Protein abundance in Saccharomyces cerevisiae strains carrying wild-type or mutant alanyl-tRNA synthetase, grown at 30 °C [1-354 of 1417]

Alanyl-tRNA synthetase (AlaRS, encoded by ALA1 in yeast) charges tRNA-Ala with alanine and has a separate editing site that removes serine mistakenly attached to tRNA-Ala. This material pools log-phase BY4741-derived yeast in which the chromosomal ALA1 was replaced by a plasmid copy. The copy is either wild type, the editing-defective C719A mutant that misincorporates serine at alanine codons, or G906D, which lowers aminoacylation and matches a human AlaRS variant found in microcephaly. Cultures were grown in rich glucose medium and kept at the normal growth temperature of 30 °C for 2 h before harvest.

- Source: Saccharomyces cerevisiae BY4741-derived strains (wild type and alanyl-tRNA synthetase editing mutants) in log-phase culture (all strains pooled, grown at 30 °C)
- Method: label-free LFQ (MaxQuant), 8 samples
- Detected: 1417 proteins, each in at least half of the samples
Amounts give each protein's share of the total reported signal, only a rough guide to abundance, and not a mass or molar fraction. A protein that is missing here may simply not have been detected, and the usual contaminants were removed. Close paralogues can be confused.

TDH3 (Glyceraldehyde-3-phosphate dehydrogenase 3): 62000 ppm; VIN7_2265 (phosphopyruvate hydratase): 53000 ppm; PGK1 (Phosphoglycerate kinase): 46000 ppm; PDC1 (Pyruvate decarboxylase isozyme 1): 40000 ppm; CENPK1137D_4941 (Pyruvate kinase): 37000 ppm; ADH1 (Alcohol dehydrogenase 1): 33000 ppm; SSA1 (Heat shock protein SSA1): 31000 ppm; CENPK1137D_4664 (Elongation factor 1-alpha): 22000 ppm; FBA1 (Fructose-bisphosphate aldolase): 20000 ppm; CENPK1137D_1155 (Phosphoglycerate mutase): 17000 ppm; VIN7_4061 (non-chaperonin molecular chaperone ATPase): 15000 ppm; HSC82 (ATP-dependent molecular chaperone HSC82): 14000 ppm; CENPK1137D_3869 (Triosephosphate isomerase): 9600 ppm; EFT1 (Elongation factor 2): 9500 ppm; ENO2 (Enolase 2): 8100 ppm; YEF3 (Elongation factor 3A): 7900 ppm.
RPL4B (Large ribosomal subunit protein uL4B): 7400 ppm; RPS0B (Small ribosomal subunit protein uS2B): 7300 ppm; TSA1 (Peroxiredoxin TSA1): 6800 ppm; PGI1 (Glucose-6-phosphate isomerase): 6700 ppm; ASC1 (Small ribosomal subunit protein RACK1): 6700 ppm; SSE1 (Heat shock protein homolog SSE1): 6300 ppm; CENPK1137D_1567 (60S ribosomal protein L5): 6200 ppm; ENO1 (Enolase 1): 6200 ppm; HSP26 (Heat shock protein 26): 6100 ppm; HXK1 (Hexokinase-1): 6000 ppm; CENPK1137D_498 (Peroxiredoxin type-2): 5700 ppm; CENPK1137D_2503 (40S ribosomal protein S3): 5700 ppm; TIF1 (ATP-dependent RNA helicase eIF4A): 5600 ppm; CENPK1137D_1639 (Magnesium-activated aldehyde dehydrogenase, cytosolic): 5600 ppm; VMA1 (V-type proton ATPase catalytic subunit A): 5400 ppm; TDH1 (Glyceraldehyde-3-phosphate dehydrogenase 1): 5400 ppm.
ALA1 (Alanine--tRNA ligase, mitochondrial): 5300 ppm; K7_SSC1 (Heat shock protein SSC1, mitochondrial): 5300 ppm; CENPK1137D_1419 (40S ribosomal protein S5): 4600 ppm; RPS7A (Small ribosomal subunit protein eS7A): 4400 ppm; SCRG_05197 (60S ribosomal protein L2-B): 4300 ppm; ACT1 (Actin): 4300 ppm; RPP0 (Large ribosomal subunit protein uL10): 4200 ppm; PMA1 (Plasma membrane ATPase 1): 4200 ppm; RPS4B/RPS4A (Small ribosomal subunit protein eS4B): 3900 ppm; VMA2 (V-type proton ATPase subunit B): 3800 ppm; HSP60 (Heat shock protein 60, mitochondrial): 3800 ppm; HXK2 (Hexokinase-2): 3800 ppm; PFK1 (ATP-dependent 6-phosphofructokinase subunit alpha): 3800 ppm; GPP1 (Glycerol-1-phosphate phosphohydrolase 1): 3700 ppm; RPS14B (Small ribosomal subunit protein uS11B): 3700 ppm; SSA2 (Heat shock protein SSA2): 3700 ppm.
RPS18B/RPS18A (Small ribosomal subunit protein uS13B): 3600 ppm; SSZ1 (Ribosome-associated complex subunit SSZ1): 3600 ppm; BMH1_1 (14-3-3 protein): 3500 ppm; RPL13B (Large ribosomal subunit protein eL13B): 3500 ppm; TDH2 (Glyceraldehyde-3-phosphate dehydrogenase 2): 3400 ppm; CENPK1137D_2304 (40S ribosomal protein S19-B): 3400 ppm; RPL10 (Large ribosomal subunit protein uL16): 3400 ppm; CENPK1137D_4556 (Inorganic pyrophosphatase): 3300 ppm; RPL12B (Large ribosomal subunit protein uL11B): 3300 ppm; RPS12 (Small ribosomal subunit protein eS12): 3200 ppm; CENPK1137D_242 (ATP-dependent 6-phosphofructokinase): 3100 ppm; CENPK1137D_2852 (40S ribosomal protein S2): 3100 ppm; CENPK1137D_3977 (Peptidyl-prolyl cis-trans isomerase): 2900 ppm; ILV5 (Ketol-acid reductoisomerase, mitochondrial): 2900 ppm; MET6 (5-methyltetrahydropteroyltriglutamate--homocysteine methyltransferase): 2900 ppm; CENPK1137D_2083 (60S ribosomal protein L3): 2800 ppm.
CENPK1137D_4777 (40S ribosomal protein S8): 2800 ppm; RPS6B/RPS6A (Small ribosomal subunit protein eS6B): 2800 ppm; RPS1B (Small ribosomal subunit protein eS1B): 2800 ppm; RPS21B (Small ribosomal subunit protein eS21B): 2600 ppm; RPS24B/RPS24A (Small ribosomal subunit protein eS24B): 2600 ppm; TKL1 (Transketolase 1): 2500 ppm; CENPK1137D_673 (Heat shock protein 104): 2500 ppm; FAS1 (Fatty acid synthase subunit beta): 2500 ppm; AWRI1631_73770 (Cystathionine beta-synthase): 2400 ppm; CENPK1137D_677 (Aconitate hydratase, mitochondrial): 2400 ppm; RPL31A (Large ribosomal subunit protein eL31A): 2400 ppm; FAS2 (Fatty acid synthase subunit alpha): 2400 ppm; CENPK1137D_2827 (60S ribosomal protein L9-A): 2400 ppm; CDC48 (Cell division control protein 48): 2300 ppm; K7_RPS17A (40S ribosomal protein S17-B): 2300 ppm; VIN7_10444 (Sphingolipid long chain base-responsive protein LSP1): 2300 ppm.
OYE2 (NADPH dehydrogenase 2): 2200 ppm; SOD1 (Superoxide dismutase [Cu-Zn]): 2200 ppm; K7_RPL19A (Ribosomal protein L19): 2200 ppm; CENPK1137D_4457 (Hexokinase): 2200 ppm; ATP2 (ATP synthase subunit beta, mitochondrial): 2100 ppm; CENPK1137D_2899 (60S ribosomal protein L7-A): 2100 ppm; CENPK1137D_3051 (60S ribosomal protein L11-B): 2100 ppm; RPL6B (Large ribosomal subunit protein eL6B): 2000 ppm; VIN7_5696 (60S ribosomal protein L21-A): 1900 ppm; RPS9B (Small ribosomal subunit protein uS4B): 1900 ppm; COF1 (Cofilin): 1900 ppm; PAB1 (Polyadenylate-binding protein, cytoplasmic and nuclear): 1900 ppm; PSA1 (Mannose-1-phosphate guanyltransferase): 1900 ppm; CENPK1137D_1436 (Homoserine dehydrogenase): 1900 ppm; RPS11B (Small ribosomal subunit protein uS17B): 1900 ppm; TAL1 (Transaldolase): 1900 ppm.
HYP2 (Eukaryotic translation initiation factor 5A-1): 1900 ppm; CENPK1137D_4970 (Cystathionine gamma-lyase): 1900 ppm; K7_RPL27A (60S ribosomal protein L27): 1800 ppm; SHM2 (Serine hydroxymethyltransferase): 1800 ppm; K7_RPS16B (40S ribosomal protein S16-B): 1800 ppm; CENPK1137D_536 (Suppressor protein STM1): 1800 ppm; RPS20 (Small ribosomal subunit protein uS10): 1800 ppm; GND1 (6-phosphogluconate dehydrogenase, decarboxylating 1): 1800 ppm; RPL17A (Large ribosomal subunit protein uL22A): 1700 ppm; PEP4 (Saccharopepsin): 1700 ppm; PDI1 (Protein disulfide-isomerase): 1700 ppm; PGM2 (Phosphoglucomutase 2): 1600 ppm; CENPK1137D_3444 (Adenosylhomocysteinase): 1600 ppm; GRS1 (Glycine--tRNA ligase 1, mitochondrial): 1600 ppm; A0A6L1A0B9: 1600 ppm; VIN7_7082 (60S ribosomal protein L28): 1600 ppm.
RNR4 (Ribonucleoside-diphosphate reductase small chain 2): 1600 ppm; LEU2 (3-isopropylmalate dehydrogenase): 1500 ppm; CENPK1137D_640 (40S ribosomal protein S28-A): 1500 ppm; URA2 (Multifunctional protein URA2): 1500 ppm; AWRI1631_120770 (Ribosomal protein L15): 1500 ppm; RPL30 (Large ribosomal subunit protein eL30): 1500 ppm; RPL25 (Large ribosomal subunit protein uL23): 1500 ppm; CENPK1137D_270 (40S ribosomal protein S10-A): 1500 ppm; CENPK1137D_3804 (Glycerol-3-phosphate dehydrogenase): 1500 ppm; SES1 (Serine--tRNA ligase, cytoplasmic): 1500 ppm; CENPK1137D_4905 (ATP synthase subunit alpha): 1500 ppm; RPL26B (Large ribosomal subunit protein uL24B): 1500 ppm; K7_RPL35A (60S ribosomal protein L35-B): 1500 ppm; CENPK1137D_950 (Translationally-controlled tumor protein homolog): 1500 ppm; UGP1 (UTP--glucose-1-phosphate uridylyltransferase): 1400 ppm; DPS1 (Aspartate--tRNA ligase, cytoplasmic): 1400 ppm.
DAK1 (Dihydroxyacetone kinase 1): 1400 ppm; POR1 (Non-selective voltage-gated ion channel 1): 1400 ppm; YGP1 (Protein YGP1): 1400 ppm; DUG1 (Cys-Gly metallodipeptidase DUG1): 1300 ppm; YDL124W (NADPH-dependent alpha-keto amide reductase): 1300 ppm; RPS13 (Small ribosomal subunit protein uS15): 1300 ppm; SCP160 (Protein SCP160): 1300 ppm; TY1B-PL/TY1B-ER1/TY1B-PR1/… (Transposon Ty1-PL Gag-Pol polyprotein): 1300 ppm; CENPK1137D_2901 (Glutamate--tRNA ligase, cytoplasmic): 1300 ppm; A0A6L1C143: 1300 ppm; CENPK1137D_3545 (40S ribosomal protein S26-B): 1300 ppm; RPS15 (Small ribosomal subunit protein uS19): 1300 ppm; ADO1 (Adenosine kinase): 1300 ppm; RPL16A (Large ribosomal subunit protein uL13A): 1300 ppm; SAM1 (S-adenosylmethionine synthase 1): 1300 ppm; K7_RPL20B (60S ribosomal protein L20): 1300 ppm.
ADE17 (Bifunctional purine biosynthesis protein ADE17): 1300 ppm; TRX2 (Thioredoxin-2): 1300 ppm; CDC60 (Leucine--tRNA ligase, cytoplasmic): 1300 ppm; CENPK1137D_1268 (78 kDa glucose-regulated protein homolog): 1300 ppm; CENPK1137D_3336 (Phosphomannomutase): 1300 ppm; CENPK1137D_2642 (Isocitrate dehydrogenase): 1300 ppm; TEF4 (Elongation factor 1-gamma 2): 1200 ppm; PNC1 (Nicotinamidase): 1200 ppm; RPL23B/RPL23A (Large ribosomal subunit protein uL14B): 1200 ppm; RPL33B (Large ribosomal subunit protein eL33B): 1200 ppm; RPL18B/RPL18A (Large ribosomal subunit protein eL18B): 1200 ppm; ALD4 (Potassium-activated aldehyde dehydrogenase, mitochondrial): 1200 ppm; UBA1 (Ubiquitin-activating enzyme E1 1): 1200 ppm; ILS1 (Isoleucine--tRNA ligase, cytoplasmic): 1200 ppm; HIS4 (Histidine biosynthesis trifunctional protein): 1100 ppm; CENPK1137D_3261 (Aromatic/aminoadipate aminotransferase 1): 1100 ppm.
CENPK1137D_4179 (Thioredoxin reductase): 1100 ppm; KRS1 (Lysine--tRNA ligase, cytoplasmic): 1100 ppm; RPL24A (Large ribosomal subunit protein eL24A): 1100 ppm; CENPK1137D_3052 (Sphingolipid long chain base-responsive protein PIL1): 1100 ppm; EFB1 (Elongation factor 1-beta): 1100 ppm; VIN7_1884 (Valine--tRNA ligase, mitochondrial): 1100 ppm; SUB2 (ATP-dependent RNA helicase SUB2): 1100 ppm; CENPK1137D_2840 (Ribosomal protein): 1100 ppm; RPS31 (Ubiquitin-ribosomal protein eS31 fusion protein): 1100 ppm; ADE3 (C-1-tetrahydrofolate synthase, cytoplasmic): 1100 ppm; IDH2 (Isocitrate dehydrogenase [NAD] subunit 2, mitochondrial): 1000 ppm; CAR2 (Ornithine aminotransferase): 1000 ppm; gag (Major capsid protein): 1000 ppm; ACC1 (Acetyl-CoA carboxylase): 1000 ppm; RPL22A (Large ribosomal subunit protein eL22A): 1000 ppm; TRP5 (Tryptophan synthase): 1000 ppm.
CENPK1137D_2049 (Heat shock protein STI1): 1000 ppm; TSL1 (Trehalose synthase complex regulatory subunit TSL1): 1000 ppm; RPS22B (Small ribosomal subunit protein uS8B): 990 ppm; RPL36B (Large ribosomal subunit protein eL36B): 960 ppm; ADE57 (Bifunctional purine biosynthetic protein ADE5,7): 960 ppm; CENPK1137D_3608 (Fumarate reductase 1): 960 ppm; GAS1 (1,3-beta-glucanosyltransferase GAS1): 950 ppm; GDH1 (NADP-specific glutamate dehydrogenase 1): 950 ppm; CENPK1137D_4673 (Alpha,alpha-trehalose-phosphate synthase (UDP-forming)): 950 ppm; CENPK1137D_3249 (Glucan 1,3-beta-glucosidase): 940 ppm; CENPK1137D_3028 (Phosphoribosylformylglycinamidine synthase): 940 ppm; RPL16B (Large ribosomal subunit protein uL13B): 930 ppm; GPH1 (Glycogen phosphorylase): 930 ppm; HOM2 (Aspartate-semialdehyde dehydrogenase): 930 ppm; EGD1 (Nascent polypeptide-associated complex subunit beta-1): 910 ppm; CENPK1137D_1837 (Asparagine synthetase [glutamine-hydrolyzing] 1): 910 ppm.
RPS7B (Small ribosomal subunit protein eS7B): 910 ppm; CENPK1137D_668 (GTP-binding nuclear protein GSP1/CNR1): 910 ppm; SEC26 (Coatomer subunit beta): 900 ppm; CENPK1137D_255 (GMP synthase [glutamine-hydrolyzing]): 900 ppm; CENPK1137D_1737 (Glutamine synthetase): 900 ppm; CENPK1137D_2544 (Peptidyl-prolyl cis-trans isomerase): 890 ppm; ASN2 (Asparagine synthetase [glutamine-hydrolyzing] 2): 890 ppm; A0A6L1AE42: 890 ppm; CENPK1137D_4577 (60S ribosomal protein L32): 890 ppm; CENPK1137D_363 (NADP-dependent alcohol dehydrogenase 6): 880 ppm; EGD2 (Nascent polypeptide-associated complex subunit alpha): 860 ppm; CENPK1137D_384 (Hydroxymethylglutaryl-CoA synthase): 860 ppm; ARA1 (D-arabinose dehydrogenase [NAD(P)+] heavy chain): 860 ppm; CENPK1137D_2995 (40S ribosomal protein S25-A): 820 ppm; CENPK1137D_4776 (Pyruvate dehydrogenase E1 component subunit beta, mitochondrial): 820 ppm; DED81 (Asparagine--tRNA ligase, cytoplasmic): 810 ppm.
CENPK1137D_265 (YMR226Cp-like protein): 800 ppm; CENPK1137D_1673 (Acetyl-CoA acetyltransferase): 790 ppm; CLU1 (Clustered mitochondria protein 1): 790 ppm; MMF1 (Protein MMF1, mitochondrial): 790 ppm; RPL38 (Large ribosomal subunit protein eL38): 780 ppm; A0A6L1B4L7: 770 ppm; ARC1 (tRNA-aminoacylation cofactor ARC1): 770 ppm; PST2 (Protoplast secreted protein 2): 770 ppm; ZUO1 (Zuotin): 760 ppm; HHF1 (Histone H4): 750 ppm; FRS2 (Phenylalanine--tRNA ligase alpha subunit): 750 ppm; BFR1 (Nuclear segregation protein BFR1): 750 ppm; LEU4 (2-isopropylmalate synthase): 750 ppm; KAP123 (Importin subunit beta-4): 740 ppm; VIN7_0392 (Phospho-2-dehydro-3-deoxyheptonate aldolase): 730 ppm; A0A6L1C2R1: 730 ppm.
RNR2 (Ribonucleoside-diphosphate reductase small chain 1): 720 ppm; SPE3 (Spermidine synthase SPE3): 710 ppm; SEC27 (Coatomer subunit beta'): 700 ppm; TIF3 (Eukaryotic translation initiation factor 4B): 700 ppm; OLA1 (Obg-like ATPase 1): 700 ppm; ABP1 (Actin-binding protein): 690 ppm; CENPK1137D_4280 (Guanylate kinase): 690 ppm; VIN7_1042 (Arginine--tRNA ligase, cytoplasmic): 680 ppm; CENPK1137D_4845 (Peptide hydrolase): 680 ppm; LYS21 (Homocitrate synthase, mitochondrial): 680 ppm; ADH3 (Alcohol dehydrogenase 3, mitochondrial): 670 ppm; RPS27B/RPS27A (Small ribosomal subunit protein eS27B): 670 ppm; CENPK1137D_5007 (60S ribosomal protein L34-A): 670 ppm; IMD (Inosine-5-monophosphate dehydrogenase): 660 ppm; CENPK1137D_5019 (Protein GVP36): 640 ppm; CENPK1137D_2115 (Eukaryotic translation initiation factor 4E): 630 ppm.
TUB2 (Tubulin beta chain): 620 ppm; AIP1 (Actin-interacting protein 1): 600 ppm; RDL1 (Thiosulfate:glutathione sulfurtransferase): 600 ppm; FRS1 (Phenylalanine--tRNA ligase beta subunit): 590 ppm; PMI40 (Mannose-6-phosphate isomerase): 590 ppm; RPL14A/RPL14B (Large ribosomal subunit protein eL14A): 590 ppm; RPS23B/RPS23A (Small ribosomal subunit protein uS12B): 590 ppm; AAT2 (Aspartate aminotransferase, cytoplasmic): 580 ppm; APE2 (Aminopeptidase 2, mitochondrial): 580 ppm; THS1 (Threonine--tRNA ligase, cytoplasmic): 580 ppm; SBP1 (Single-stranded nucleic acid-binding protein): 580 ppm; CENPK1137D_2187 (Glutamine--tRNA ligase): 570 ppm; VIN7_4175 (Acetyltransferase component of pyruvate dehydrogenase complex): 570 ppm; CENPK1137D_4082 (Heat shock protein 78, mitochondrial): 560 ppm; CENPK1137D_109 (SEC14 cytosolic factor): 560 ppm; ACS2 (Acetyl-coenzyme A synthetase 2): 560 ppm.
SGT2 (Small glutamine-rich tetratricopeptide repeat-containing protein 2): 560 ppm; CENPK1137D_2349 (V-type proton ATPase subunit E): 550 ppm; CENPK1137D_130 (Glucose-6-phosphate 1-epimerase): 550 ppm; CENPK1137D_1653 (Elongation factor 1-gamma 1): 530 ppm; CHC1 (Clathrin heavy chain): 520 ppm; LPD1 (Dihydrolipoyl dehydrogenase, mitochondrial): 510 ppm; MDH1 (Malate dehydrogenase, mitochondrial): 500 ppm; VIN7_6519 (Peroxiredoxin TSA2): 500 ppm; YNK1 (Nucleoside diphosphate kinase): 500 ppm; ILV3 (Dihydroxy-acid dehydratase, mitochondrial): 500 ppm; CENPK1137D_1403 (Carbamoyl-phosphate synthase arginine-specific large chain): 500 ppm; HRI1 (Protein HRI1): 500 ppm; K7_PDA1 (Pyruvate dehydrogenase E1 component subunit alpha): 490 ppm; GPP2 (Glycerol-1-phosphate phosphohydrolase 2): 490 ppm; K7_RPL43B (60S ribosomal protein L43-B): 490 ppm; SRV2 (Adenylyl cyclase-associated protein): 480 ppm.
RTC3 (Restriction of telomere capping protein 3): 480 ppm; VIN7_7946 (Mitochondrial import inner membrane translocase subunit TIM16): 480 ppm, seen in 6 of 8; MSC1 (Meiotic sister chromatid recombination protein 1): 480 ppm; CENPK1137D_2668 (Protein SIS1): 470 ppm; CPR5 (Peptidyl-prolyl cis-trans isomerase D): 470 ppm; K7_03725 (Cell wall mannoprotein HSP150): 460 ppm; AWRI1631_46510 (Nucleolar protein 3): 460 ppm; ADE12 (Adenylosuccinate synthetase): 450 ppm; BAT2 (Branched-chain-amino-acid aminotransferase, cytosolic): 450 ppm; ARO1 (Pentafunctional AROM polypeptide): 440 ppm; ADE13 (Adenylosuccinate lyase): 440 ppm; VIN7_5057 (Histidine--tRNA ligase, mitochondrial): 440 ppm; PRC1 (Carboxypeptidase Y): 430 ppm; ARG4 (Argininosuccinate lyase): 430 ppm; ARP3 (Actin-related protein 3): 430 ppm; ECM33 (Cell wall protein ECM33): 430 ppm.
ADE1 (Phosphoribosylaminoimidazole-succinocarboxamide synthase): 420 ppm; TYS1 (Tyrosine--tRNA ligase, cytoplasmic): 420 ppm; DBP2 (ATP-dependent RNA helicase DBP2): 420 ppm; A0A6L1BFU1: 420 ppm; NOP1 (rRNA 2'-O-methyltransferase fibrillarin): 420 ppm; RPG1 (Eukaryotic translation initiation factor 3 subunit A): 420 ppm; A0A6L0ZL14: 410 ppm; QCR2 (Cytochrome b-c1 complex subunit 2, mitochondrial): 410 ppm; VPS1 (Vacuolar protein sorting-associated protein 1): 410 ppm; TPS2 (Trehalose-phosphatase): 410 ppm; ILV2 (Acetolactate synthase catalytic subunit, mitochondrial): 410 ppm; GCN1 (eIF-2-alpha kinase activator GCN1): 400 ppm; ARB1 (ABC transporter ATP-binding protein ARB1): 400 ppm; YMR315W (Uncharacterized protein YMR315W): 400 ppm; RRP5 (rRNA biogenesis protein RRP5): 400 ppm; SEC31 (Protein transport protein SEC31): 400 ppm.
VIN7_3181 (Ade16p): 400 ppm; PRT1 (Eukaryotic translation initiation factor 3 subunit B): 390 ppm; PYC2 (Pyruvate carboxylase 2): 390 ppm; CENPK1137D_2341 (Gamma-glutamyl phosphate reductase): 390 ppm; CENPK1137D_3683 (Eukaryotic translation initiation factor 2 subunit gamma): 390 ppm; CENPK1137D_3891 (Polyamine N-acetyltransferase 1): 390 ppm; CENPK1137D_923 (V-type proton ATPase subunit C): 380 ppm; ERG6 (Sterol 24-C-methyltransferase ERG6): 380 ppm; RPL6A (Large ribosomal subunit protein eL6A): 380 ppm; SEC13 (Protein transport protein SEC13): 370 ppm; GLT1 (Glutamate synthase [NADH]): 370 ppm; DPM1 (Dolichol-phosphate mannosyltransferase): 370 ppm; CENPK1137D_360 (Proteasome subunit alpha type-6): 370 ppm; CENPK1137D_577 (Nucleolar protein 56): 370 ppm; CENPK1137D_818 (V-type proton ATPase subunit d): 370 ppm; SAM2 (S-adenosylmethionine synthase 2): 370 ppm.
PUP2 (Proteasome subunit alpha type-5): 360 ppm; CIT1 (Citrate synthase, mitochondrial): 360 ppm; RPL4A (Large ribosomal subunit protein uL4A): 360 ppm; CENPK1137D_3760 (Isocitrate dehydrogenase): 360 ppm; CENPK1137D_2203 (Elongation factor Tu): 360 ppm; MES1 (Methionine--tRNA ligase, cytoplasmic): 360 ppm; VIN7_3342 (Peptidyl-prolyl cis-trans isomerase CPR6): 360 ppm; APE1 (Vacuolar aminopeptidase 1): 350 ppm; TPM1 (Tropomyosin-1): 350 ppm; NEW1 ([NU+] prion formation protein 1): 350 ppm; TIF34 (Eukaryotic translation initiation factor 3 subunit I): 350 ppm; ERG20 (Farnesyl pyrophosphate synthase): 340 ppm; CENPK1137D_275 (Ran GTPase-activating protein 1): 340 ppm; SRP1 (Importin subunit alpha): 340 ppm; ALD3 (Aldehyde dehydrogenase [NAD(P)+] 2): 340 ppm; CENPK1137D_3610 (D-lactate dehydrogenase [cytochrome] 3): 340 ppm.
THR1 (Homoserine kinase): 330 ppm; YNL134C (Uncharacterized protein YNL134C): 330 ppm; SAR1 (Small COPII coat GTPase SAR1): 330 ppm; CENPK1137D_2285 (V-type proton ATPase subunit a): 330 ppm; YHR020W (Putative proline--tRNA ligase YHR020W): 330 ppm; LYS12 (Homoisocitrate dehydrogenase, mitochondrial): 330 ppm; SAC6 (Fimbrin): 330 ppm; SER1 (Phosphoserine aminotransferase): 330 ppm; CENPK1137D_4692 (Eukaryotic peptide chain release factor subunit 1): 320 ppm; CENPK1137D_4805 (Imidazole glycerol phosphate synthase subunit hisF): 320 ppm; PDX3 (Pyridoxamine 5'-phosphate oxidase): 320 ppm; AWRI1631_133340 (Mannosyl-oligosaccharide glucosidase): 320 ppm; FKS1 (1,3-beta-glucan synthase component FKS1): 320 ppm; MBF1 (Multiprotein-bridging factor 1): 320 ppm; CENPK1137D_3628 (13 kDa ribonucleoprotein-associated protein): 320 ppm; CENPK1137D_5249 (NADPH-dependent aldose reductase GRE3): 310 ppm.
FAA1 (Long-chain-fatty-acid--CoA ligase 1): 310 ppm; CENPK1137D_4822 (Serine hydroxymethyltransferase): 310 ppm.

The most abundant proteins are glycolytic and fermentative enzymes such as GAPDH (TDH3), enolase, phosphoglycerate kinase, pyruvate decarboxylase, pyruvate kinase and alcohol dehydrogenase, as expected for yeast fermenting glucose. Below them come translation elongation factors, ribosomal proteins and Hsp70/Hsp90 chaperones. Alanyl-tRNA synthetase itself ranks fairly high, but in these strains it is expressed from a plasmid, so its level may not reflect the native gene.